Anionic metabolites in human JHOC5 ovarian cancer cells after inducible FDX2 knockout

In this JHOC5 ovarian cancer clone the endogenous FDX2 gene was knocked out and replaced by a doxycycline-inducible copy. FDX2 is needed to assemble iron-sulfur clusters, which are cofactors of respiratory chain complexes and of TCA-cycle enzymes such as succinate dehydrogenase and aconitase. Cells were grown for five days without doxycycline, which removes FDX2, and compared with cells kept in doxycycline. Anionic metabolites were measured by capillary electrophoresis–mass spectrometry in negative mode.

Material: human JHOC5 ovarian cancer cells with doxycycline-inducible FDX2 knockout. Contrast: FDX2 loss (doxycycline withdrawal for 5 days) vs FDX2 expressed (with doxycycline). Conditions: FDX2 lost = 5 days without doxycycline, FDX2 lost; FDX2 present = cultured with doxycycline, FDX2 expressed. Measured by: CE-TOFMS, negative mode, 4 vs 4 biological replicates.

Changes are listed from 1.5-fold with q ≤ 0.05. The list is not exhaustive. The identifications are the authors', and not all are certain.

Of 51 compounds tested, 2 were higher and 11 lower in “FDX2 lost” than in “FDX2 present”.

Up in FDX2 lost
AMP: 2.2×; UMP: 2.1×.

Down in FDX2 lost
ATP: 2.2×; GTP: 2.2×; CTP: 2.1×; UTP: 2.1×; Gluconic acid: 2×; 3-Phenylpropionic acid: 1.9×; Pantothenic acid: 1.8×; Lauric acid: 1.7×; Malic acid: 1.6×; Fumaric acid: 1.6×; 4-Acetylbutyric acid: 1.6×.

All four nucleoside triphosphates (ATP, GTP, CTP and UTP) fall about two-fold while AMP and UMP rise, a drop in energy charge expected when iron-sulfur-dependent respiration fails. Fumarate and malate, which lie downstream of the iron-sulfur enzyme succinate dehydrogenase, are also lower. Only the control cells received doxycycline, which can itself affect mitochondria, and the cells without FDX2 were entering growth arrest.